Title: Sus scrofa CLASP2 – Uncharacterized protein

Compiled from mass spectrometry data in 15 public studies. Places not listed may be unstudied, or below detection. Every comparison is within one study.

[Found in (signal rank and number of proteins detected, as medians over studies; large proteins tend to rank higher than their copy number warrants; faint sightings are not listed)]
  artery; rank 220 of 2100 (1 study)
  caudate nucleus; rank 620 of 5100 (1 study)
  cerebral cortex; rank 660 of 4600 (1 study)
  pituitary gland; rank 1500 of 6400 (1 study)
  granulosa cells; rank 1500 of 4300 (1 study)
  stomach fundus; rank 1400 of 2400 (1 study)
  pancreas; rank 2300 of 6500 (2 studies, 2200 to 2500)
  left ventricle; rank 2100 of 5000 (1 study)
  proximal colon; rank 1800 of 3500 (1 study)
  longissimus dorsi muscle; rank 2200 of 5100 (1 study)
  right ventricle; rank 2200 of 5000 (1 study)
  right atrium; rank 2400 of 5200 (1 study)
  left atrium; rank 2500 of 5200 (1 study)
  distal colon; rank 2000 of 3200 (1 study)
  ileum; rank 2100 of 3300 (1 study)
  stomach pylorus; rank 2000 of 3000 (1 study)
  pancreatic ductal organoids; rank 3400 of 8300 (1 study)
  duodenum; rank 2300 of 3500 (1 study)
  jejunum; rank 2300 of 3500 (1 study)
  lung; rank 2700 of 4600 (1 study)
  anterior pituitary cells; rank 3500 of 6400 (1 study)
  endometrium; rank 3100 of 5100 (1 study)
  liver; rank 3800 of 5600 (1 study)
  lung; rank 4000 of 6100 (1 study)

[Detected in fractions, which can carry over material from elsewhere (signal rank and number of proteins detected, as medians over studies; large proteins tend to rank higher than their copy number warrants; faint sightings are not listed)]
  artery, decellularized extracellular matrix; rank 560 of 2400 (1 study)

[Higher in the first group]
  6 months vs 0 months old, large-body Lijiang pigs — longissimus dorsi muscle of large-body Lijiang pigs — 1.5x (n=3)